== Pseudomonas aeruginosa PA1009 (Glycine cleavage system transcriptional repressor) [Q9I4W4] ==

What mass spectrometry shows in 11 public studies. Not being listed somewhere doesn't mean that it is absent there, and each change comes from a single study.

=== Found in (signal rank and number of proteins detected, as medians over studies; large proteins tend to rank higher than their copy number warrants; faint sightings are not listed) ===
* cultured cells (Pseudomonas aeruginosa with Pseudomonas phage WCHPA-P1) — no. 510 of 3400 (1 study)
* cultured cells — no. 1000 of 3100 (8 studies, middle half 700 to 1200)
* cultured cells (Pseudomonas aeruginosa with Pseudomonas phage phiKZ) — no. 1100 of 3000 (2 studies, 1100 to 1200)

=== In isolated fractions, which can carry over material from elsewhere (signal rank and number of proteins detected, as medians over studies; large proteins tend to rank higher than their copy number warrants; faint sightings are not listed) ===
* cultured cells, extracellular vesicles — no. 260 of 1800 (1 study)